# Caenorhabditis elegans ATP-citrate synthase (acly-2)

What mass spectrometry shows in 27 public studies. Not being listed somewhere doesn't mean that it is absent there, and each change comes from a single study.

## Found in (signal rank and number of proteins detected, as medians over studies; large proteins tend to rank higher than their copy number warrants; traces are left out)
dauer larva [no. 110 of 3100 (1 study)]
larva [no. 160 of 3300 (1 study)]
embryo [no. 120 of 1900 (1 study)]
whole body [no. 660 of 4700 (5 studies, 220 to 1900)]
adult worm [no. 430 of 2100 (1 study)]
whole organism [no. 690 of 4100 (6 studies, 510 to 1400)]
whole animal [no. 770 of 4300 (5 studies, 360 to 1300)]
gonad [no. 820 of 2500 (1 study)]
whole worm [no. 640 of 1400 (1 study)]
young adult [no. 1400 of 4900 (3 studies, 640 to 2200)]
L4 larva [no. 1000 of 1700 (1 study)]

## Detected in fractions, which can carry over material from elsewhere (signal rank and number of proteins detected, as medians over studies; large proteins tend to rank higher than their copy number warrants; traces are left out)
whole animal, insoluble fraction [no. 560 of 3900 (1 study)]
whole-animal lysate, insoluble fraction [no. 560 of 2700 (1 study)]
whole-animal lysate, soluble fraction [no. 800 of 4000 (1 study)]

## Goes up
day 15 vs day 1 of adulthood, wild type [whole adult C. elegans worms]: 2.1x (n=4)
cisplatin (300 ug/ml, 6 h) vs untreated, in sek-1 mutants [1-day-old adult Caenorhabditis elegans sek-1 mutant worms]: 1.4x (n=4)

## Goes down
daf-2(e1370) vs wild type, both at day 15 of adulthood [whole adult C. elegans worms]: 1.9x (n=4)

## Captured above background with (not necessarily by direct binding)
anti-Lys48-linked polyubiquitin IP vs anti-FLAG control IP [immunoprecipitates from wild-type Caenorhabditis elegans at day 5 of adulthood]: 76x (n=3)

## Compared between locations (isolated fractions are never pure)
gonad vs intestine, tissue pooled from five worms [Caenorhabditis elegans]: 9x higher (n=4)